Title: Gallus gallus RPL10A (Ribosomal protein)

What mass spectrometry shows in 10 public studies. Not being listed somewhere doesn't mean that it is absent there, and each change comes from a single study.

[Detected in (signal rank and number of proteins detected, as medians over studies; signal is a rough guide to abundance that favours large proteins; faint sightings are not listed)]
  chondrogenic micromass culture — rank 55 of 5900 (1 study)
  midbrain — rank 92 of 5800 (1 study)
  DT40 cells — rank 90 of 5100 (2 studies, 77 to 100)
  embryonic fibroblasts — rank 110 of 2300 (1 study)
  liver — rank 290 of 3300 (2 studies, 170 to 400)
  skeletal muscle — rank 190 of 1000 (1 study)
  brain — rank 590 of 6300 (1 study)
  bursa of Fabricius (Gallus gallus with Reticuloendotheliosis virus) — rank 870 of 5600 (1 study)

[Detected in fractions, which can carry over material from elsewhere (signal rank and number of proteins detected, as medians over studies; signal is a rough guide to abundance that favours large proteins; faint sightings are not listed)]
  DT40 cells, chromatin — rank 400 of 4200 (1 study)

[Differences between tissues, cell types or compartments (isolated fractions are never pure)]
  Gallus gallus embryo cells; migrasomes (collagen) vs cell body: 1.7x higher (n=3)